## Candida albicans TIF5 Translation initiation factor eIF5 [A0A1D8PNF5]

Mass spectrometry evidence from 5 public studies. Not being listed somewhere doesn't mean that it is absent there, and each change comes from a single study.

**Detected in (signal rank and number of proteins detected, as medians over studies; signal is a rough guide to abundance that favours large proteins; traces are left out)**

* cultured cells; rank 460 of 3600 (3 studies, 390 to 580)
* bone marrow-derived macrophages (Mus musculus with Candida albicans); rank 1900 of 9300 (1 study)

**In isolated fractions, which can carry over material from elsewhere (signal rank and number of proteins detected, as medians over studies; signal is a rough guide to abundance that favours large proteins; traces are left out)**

* cultured cells, mitochondria; rank 440 of 2000 (1 study)